Title: GLMN, Uncharacterized protein, Gallus gallus [A0A1D5PRE1]

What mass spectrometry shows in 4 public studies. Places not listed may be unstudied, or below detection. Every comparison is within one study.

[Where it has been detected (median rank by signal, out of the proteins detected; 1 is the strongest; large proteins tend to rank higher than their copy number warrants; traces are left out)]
- DT40 cells [rank 2300 of 5100 (2 studies, 1400 to 3300)]
- chondrogenic micromass culture [rank 3200 of 5900 (1 study)]
- midbrain [rank 3900 of 5800 (1 study)]